**NLRX1, NACHT domain-containing protein in Gallus gallus**

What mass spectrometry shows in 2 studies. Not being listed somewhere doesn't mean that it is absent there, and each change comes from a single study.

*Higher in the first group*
* chondrogenic micromass cultures from chicken embryonic limb bud chondroprogenitor cells; day 15 vs day 1 of chondrogenic culture: 3.7x (n=3)
* chondrogenic micromass cultures from chicken embryonic limb bud chondroprogenitor cells; day 6 vs day 1 of chondrogenic culture: 2.9x (n=3)

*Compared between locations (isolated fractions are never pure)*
* Gallus gallus embryo cells; migrasomes (trypsin) vs cell body: 1.8x higher (n=2)